**FAP9 (Intraflagellar transport protein 22) in Chlamydomonas reinhardtii**

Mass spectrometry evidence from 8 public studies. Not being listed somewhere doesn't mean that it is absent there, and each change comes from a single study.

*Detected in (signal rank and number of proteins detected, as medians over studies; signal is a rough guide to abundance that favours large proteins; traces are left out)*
- cultured cells | no. 2400 of 4500 (6 studies, 1900 to 3200)

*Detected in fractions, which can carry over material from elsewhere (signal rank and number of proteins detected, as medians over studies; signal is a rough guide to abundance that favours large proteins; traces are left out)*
- cilia | no. 220 of 940 (1 study)

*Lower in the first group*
- CP12 deletion vs wild type, at high CO2 [Chlamydomonas reinhardtii CC-4349 cells grown photoautotrophically]: 2.5× (n=6)